# 5568940 Farnesoic acid O-methyl transferase domain-containing protein in Aedes aegypti [A0A6I8TFB6]

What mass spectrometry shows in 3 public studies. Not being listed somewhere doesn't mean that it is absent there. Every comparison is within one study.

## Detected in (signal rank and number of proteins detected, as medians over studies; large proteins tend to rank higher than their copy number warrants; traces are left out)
• embryo (Aedes aegypti with Wolbachia pipientis)  no. 230 of 1000 (1 study)
• larva  no. 220 of 860 (1 study)
• adult female  no. 180 of 450 (1 study)
• Aag-2 cells  no. 390 of 1400 (1 study)
• Aag-2 cells (Aedes aegypti with Chikungunya virus)  no. 720 of 1300 (1 study)
• testis (Aedes aegypti with Wolbachia pipientis)  no. 1400 of 2400 (1 study)

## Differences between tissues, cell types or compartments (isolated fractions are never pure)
• early embryo vs testis [Aedes aegypti]: 4.1x higher (n=3)